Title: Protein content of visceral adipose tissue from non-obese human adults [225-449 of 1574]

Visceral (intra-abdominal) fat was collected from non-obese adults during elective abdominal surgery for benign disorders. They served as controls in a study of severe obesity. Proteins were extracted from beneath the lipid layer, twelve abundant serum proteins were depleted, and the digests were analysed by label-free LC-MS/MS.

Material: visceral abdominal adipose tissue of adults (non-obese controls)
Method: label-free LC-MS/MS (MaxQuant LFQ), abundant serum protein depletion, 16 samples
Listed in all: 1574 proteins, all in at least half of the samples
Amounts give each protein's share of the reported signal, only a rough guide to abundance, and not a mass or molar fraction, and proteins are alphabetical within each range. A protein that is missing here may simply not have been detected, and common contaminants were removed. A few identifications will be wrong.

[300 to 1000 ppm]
gene name	name
ABHD14B	Putative protein-lysine deacylase ABHD14B
ACADM	Medium-chain specific acyl-CoA dehydrogenase, mitochondrial
AHCY	Adenosylhomocysteinase
AKR1B1	Aldo-keto reductase family 1 member B1
ANXA3	Annexin A3
APOB	Apolipoprotein B-100
ATIC	Bifunctional purine biosynthesis protein ATIC
AZGP1	Zinc-alpha-2-glycoprotein
BPGM	Bisphosphoglycerate mutase
CANX	Calnexin
CAST	Calpastatin
CBR1	Carbonyl reductase [NADPH] 1
CCS	Copper chaperone for superoxide dismutase
CLTC	Clathrin heavy chain 1
COL6A3	Collagen alpha-3(VI) chain
CYB5A	Cytochrome b5
DPYSL3	Dihydropyrimidinase-related protein 3
ETFA	Electron transfer flavoprotein subunit alpha, mitochondrial
FERMT2	Fermitin family homolog 2
FKBP1A	Peptidyl-prolyl cis-trans isomerase FKBP1A
FSCN1	Fascin
FTH1	Ferritin heavy chain
GBE1	1,4-alpha-glucan-branching enzyme
GLO1	Lactoylglutathione lyase
GSTO1	Glutathione S-transferase omega-1
H2AC14/H2AC12/H2AJ/…	Histone H2A type 1-J
HNRNPA1/HNRNPA1L2	Heterogeneous nuclear ribonucleoprotein A1
HNRNPD	Heterogeneous nuclear ribonucleoprotein D0
HSPA9	Stress-70 protein, mitochondrial
ITGB1	Integrin beta-1
LAMB2	Laminin subunit beta-2
LRP1	Prolow-density lipoprotein receptor-related protein 1
MYL9	Myosin regulatory light polypeptide 9
MYO1C	Unconventional myosin-Ic
NID2	Nidogen-2
NPM1	Nucleophosmin
OGDH	2-oxoglutarate dehydrogenase complex component E1
PCYOX1	Prenylcysteine oxidase 1
PNP	Purine nucleoside phosphorylase
PPIB	Peptidyl-prolyl cis-trans isomerase B
PPP2R1A	Serine/threonine-protein phosphatase 2A 65 kDa regulatory subunit A alpha isoform
PRDX5	Peroxiredoxin-5, mitochondrial
PRKCSH	Glucosidase 2 subunit beta
PSMA1	Proteasome subunit alpha type-1
PSMA6	Proteasome subunit alpha type-6
PSMA7	Proteasome subunit alpha type-7
PTMA	Prothymosin alpha
PYGL	Glycogen phosphorylase, liver form
QDPR	Dihydropteridine reductase
S100B	Protein S100-B
SEPTIN2	Septin-2
SERPINA1	Alpha-1-antitrypsin
SERPINA3	Alpha-1-antichymotrypsin
SERPINC1	Antithrombin-III
SOD3	Extracellular superoxide dismutase [Cu-Zn]
SPTB	Spectrin beta chain, erythrocytic
TPM3	Tropomyosin alpha-3 chain
TPSAB1/TPSB2	Tryptase alpha/beta-1
TTN	Titin
TTR	Transthyretin
TUBB	Tubulin beta chain
VAT1	Synaptic vesicle membrane protein VAT-1 homolog
YWHAQ	14-3-3 protein theta

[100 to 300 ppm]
gene name	name
ACACA	Acetyl-CoA carboxylase 1
ACACB	Acetyl-CoA carboxylase 2
ACADS	Short-chain specific acyl-CoA dehydrogenase, mitochondrial
ACTR3	Actin-related protein 3
ACY1	Aminoacylase-1
ADH1C	Alcohol dehydrogenase 1C
AFM	Afamin
AGT	Angiotensinogen
AHNAK2	Protein AHNAK2
AK2	Adenylate kinase 2, mitochondrial
AKR1C3	Aldo-keto reductase family 1 member C3
AKR7A2	Aflatoxin B1 aldehyde reductase member 2
ALDH4A1	Delta-1-pyrroline-5-carboxylate dehydrogenase, mitochondrial
ALDH7A1	Alpha-aminoadipic semialdehyde dehydrogenase
ANXA4	Annexin A4
AOX1	Aldehyde oxidase
APMAP	Adipocyte plasma membrane-associated protein
APOC3	Apolipoprotein C-III
APOE	Apolipoprotein E
ARF1/ARF3	ADP-ribosylation factor 1
ARHGDIB	Rho GDP-dissociation inhibitor 2
ASPH	Aspartyl/asparaginyl beta-hydroxylase
BSG	Basigin
C1S	Complement C1s subcomponent
CALU	Calumenin
CAPNS1	Calpain small subunit 1
CAPZA1	F-actin-capping protein subunit alpha-1
CAPZB	F-actin-capping protein subunit beta
CAVIN3	Caveolae-associated protein 3
CCT8	T-complex protein 1 subunit theta
CDC42	Cell division control protein 42 homolog
CDH13	Cadherin-13
CFI	Complement factor I
CLEC3B	Tetranectin
CLIC4	Chloride intracellular channel protein 4
CLU	Clusterin
CNDP2	Cytosolic non-specific dipeptidase
COL14A1	Collagen alpha-1(XIV) chain
CPNE3	Copine-3
CRIP1	Cysteine-rich protein 1
CTSB	Cathepsin B
CYB5R3	NADH-cytochrome b5 reductase 3
DDB1	DNA damage-binding protein 1
DLST	Dihydrolipoyllysine-residue succinyltransferase component of 2-oxoglutarate dehydrogenase complex, mitochondrial
DSTN	Destrin
ECHDC3	Enoyl-CoA hydratase domain-containing protein 3, mitochondrial
EEF1G	Elongation factor 1-gamma
EFEMP1	EGF-containing fibulin-like extracellular matrix protein 1
EPB41L2	Band 4.1-like protein 2
ESYT1	Extended synaptotagmin-1
ETFB	Electron transfer flavoprotein subunit beta
FBN1	Fibrillin-1
FLNB	Filamin-B
GDI1	Rab GDP dissociation inhibitor alpha
GLOD4	Glyoxalase domain-containing protein 4
GLRX	Glutaredoxin-1
GPX1	Glutathione peroxidase 1
GPX3	Glutathione peroxidase 3
GRHPR	Glyoxylate reductase/hydroxypyruvate reductase
GSTM1	Glutathione S-transferase Mu 1
GSTM2	Glutathione S-transferase Mu 2
H3-3A/H3C15/H3-4/…	Histone H3.3
HADHB	Trifunctional enzyme subunit beta, mitochondrial
HDGF	Hepatoma-derived growth factor
HEBP2	Heme-binding protein 2
HIBADH	3-hydroxyisobutyrate dehydrogenase, mitochondrial
HINT1	Adenosine 5'-monophosphoramidase HINT1
HNRNPA3	Heterogeneous nuclear ribonucleoprotein A3
HNRNPC	Heterogeneous nuclear ribonucleoproteins C1/C2
HNRNPU	Heterogeneous nuclear ribonucleoprotein U
HRG	Histidine-rich glycoprotein
HSD17B10	3-hydroxyacyl-CoA dehydrogenase type-2
IQGAP1	Ras GTPase-activating-like protein IQGAP1
ITGA7	Integrin alpha-7
KCTD12	BTB/POZ domain-containing protein KCTD12
KPNB1	Importin subunit beta-1
KRT18	Keratin, type I cytoskeletal 18
LCP1	Plastin-2
LGALS3	Galectin-3
LPP	Lipoma-preferred partner
LRG1	Leucine-rich alpha-2-glycoprotein
MAOA	Amine oxidase [flavin-containing] A
MGLL	Monoglyceride lipase
MT2A	Metallothionein-2
MTPN	Myotrophin
MYH9	Myosin-9
MYL12A/MYL12B	Myosin regulatory light chain 12A
NDRG2	Protein NDRG2
NIT2	Omega-amidase NIT2
NPEPPS	Puromycin-sensitive aminopeptidase
NUTF2	Nuclear transport factor 2
OXCT1	Succinyl-CoA:3-ketoacid coenzyme A transferase 1, mitochondrial
PCBP1	Poly(rC)-binding protein 1
PCK2	Phosphoenolpyruvate carboxykinase [GTP], mitochondrial
PCMT1	Protein-L-isoaspartate(D-aspartate) O-methyltransferase
PDIA4	Protein disulfide-isomerase A4
PDIA6	Protein disulfide-isomerase A6
PDLIM1	PDZ and LIM domain protein 1
PEA15	Astrocytic phosphoprotein PEA-15
PGLS	6-phosphogluconolactonase
PGLYRP2	N-acetylmuramoyl-L-alanine amidase
PGM2	Phosphopentomutase
PHGDH	D-3-phosphoglycerate dehydrogenase
PON1	Serum paraoxonase/arylesterase 1
PPA1	Inorganic pyrophosphatase
PPP1R1B	Protein phosphatase 1 regulatory subunit 1B
PRKAR2A	cAMP-dependent protein kinase type II-alpha regulatory subunit
PSMA2	Proteasome subunit alpha type-2
PSMA3	Proteasome subunit alpha type-3
PSMA4	Proteasome subunit alpha type-4
PSMA5	Proteasome subunit alpha type-5
PSMB4	Proteasome subunit beta type-4
PSME1	Proteasome activator complex subunit 1
PTGR1	Prostaglandin reductase 1
PTMS	Parathymosin
RAB1A	Ras-related protein Rab-1A
RACK1	Small ribosomal subunit protein RACK1
RAD23B	UV excision repair protein RAD23 homolog B
RAP1B/RAP1BL	Ras-related protein Rap-1b
RHOA	Transforming protein RhoA
RNPEP	Aminopeptidase B
RPL10A	Large ribosomal subunit protein uL1
RPLP0/RPLP0P6	Large ribosomal subunit protein uL10
RPLP1	Large ribosomal subunit protein P1
RPLP2	Large ribosomal subunit protein P2
S100A1	Protein S100-A1
S100A13	Protein S100-A13
SCRN2	Secernin-2
SDHA	Succinate dehydrogenase [ubiquinone] flavoprotein subunit, mitochondrial
SEPTIN7	Septin-7
SERPINA6	Corticosteroid-binding globulin
SERPINB6	Serpin B6
SERPINF1	Pigment epithelium-derived factor
SERPINH1	Serpin H1
SET/SETSIP	Protein SET
SH3BGRL	Adapter SH3BGRL
SH3BGRL3	SH3 domain-binding glutamic acid-rich-like protein 3
SHMT1	Serine hydroxymethyltransferase, cytosolic
SLC25A6	ADP/ATP translocase 3
SNCG	Gamma-synuclein
SORBS1	Sorbin and SH3 domain-containing protein 1
SRI	Sorcin
ST13/ST13P5/ST13P4	Hsc70-interacting protein
STIP1	Stress-induced-phosphoprotein 1
SYNCRIP	Heterogeneous nuclear ribonucleoprotein Q
TBCA	Tubulin-specific chaperone A
TGFBI	Transforming growth factor-beta-induced protein ig-h3
TLN2	Talin-2
TMSB10	Thymosin beta-10
TNS1	Tensin-1
TPD52L2	Tumor protein D54
TPT1	Translationally-controlled tumor protein
TUBB2A	Tubulin beta-2A chain
TUBB8	Tubulin beta-8 chain
TXNDC5	Thioredoxin domain-containing protein 5
UBE2N/UBE2NL	Ubiquitin-conjugating enzyme E2 N
UCHL1	Ubiquitin carboxyl-terminal hydrolase isozyme L1
USP5	Ubiquitin carboxyl-terminal hydrolase 5
VTN	Vitronectin
VWF	von Willebrand factor
WARS1	Tryptophan--tRNA ligase, cytoplasmic
YWHAH	14-3-3 protein eta